**N-Acetylisoleucine**

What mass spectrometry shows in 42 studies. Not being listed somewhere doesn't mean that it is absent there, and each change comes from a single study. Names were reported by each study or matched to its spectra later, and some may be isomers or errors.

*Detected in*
blood plasma (Homo sapiens) [10 studies]
blood serum (Mus musculus) [7 studies]
blood serum (Homo sapiens) [5 studies]
urine (Homo sapiens) [3 studies]
cecal contents (Mus musculus) [3 studies]
blood plasma (Mus musculus) [3 studies]
feces (Homo sapiens) [2 studies]
colon contents (Mus musculus) [2 studies]
edible part (Allium cepa) [1 study]
edible part (Beta vulgaris) [1 study]
aortic endothelial cells (Bos taurus) [1 study]
MDCK cells (Canis lupus familiaris) [1 study]
edible part (Capsicum annuum) [1 study]
edible part (Daucus carota) [1 study]
edible part (Fragaria x ananassa) [1 study]
edible part (Glycine max) [1 study]
blood serum (Homo sapiens with Plasmodium falciparum) [1 study]
cerebrospinal fluid (Homo sapiens) [1 study]
clear cell renal cell carcinoma (Homo sapiens) [1 study]
kidney (Homo sapiens) [1 study]
edible part (Lactuca sativa) [1 study]
cecal contents (Mus musculus with Clostridioides difficile) [1 study]
lung (Mus musculus) [1 study]
feces (Mus musculus) [1 study]
blood plasma (Mus musculus with Plasmodium chabaudi) [1 study]
cecum (Mus musculus with Escherichia coli) [1 study]
cecum (Mus musculus) [1 study]
heart (Mus musculus) [1 study]
colon mucosa (Mus musculus) [1 study]
stomach contents (Mus musculus) [1 study]
proximal small intestine contents (Mus musculus) [1 study]
mid small intestine contents (Mus musculus) [1 study]
distal small intestine contents (Mus musculus) [1 study]
gastrocnemius muscle (Mus musculus) [1 study]
edible part (Musa acuminata) [1 study]
edible part (Ocimum basilicum) [1 study]
edible part (Olea europaea) [1 study]
rumen fluid (Ovis aries) [1 study]
edible part (Phaseolus vulgaris) [1 study]
fruit (Phoenix dactylifera) [1 study]
edible part (Pyrus communis) [1 study]
right ventricle (Rattus norvegicus) [1 study]
blood plasma (Rattus norvegicus) [1 study]
edible part (Solanum tuberosum) [1 study]
edible part (Spinacia oleracea) [1 study]
feces (microbial community with Homo sapiens) [1 study]

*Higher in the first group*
serum of male C57BL/6 STAM-model mice at 7 weeks of age | STZ plus high-fat diet (STAM) vs control at 7 weeks of age | 2.3x (n=5)
luminal contents of the cecum of C57BL/6 mice | amoxicillin vs vehicle | 5.3x (n=6)
luminal contents of the colon of C57BL/6 mice | amoxicillin vs vehicle | 3.2x (n=5)

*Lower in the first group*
cecal content of cefoperazone-treated adult C57BL/6 mice | 24 h after C. difficile challenge vs before challenge | 4.5x (n=7)
cecal content of cefoperazone-treated adult C57BL/6 mice | 30 h after C. difficile challenge vs before challenge | 12x (n=7)
stool of people with primary Clostridioides difficile infection | week 4 vs week 1 after diagnosis | 2.6x (n=36)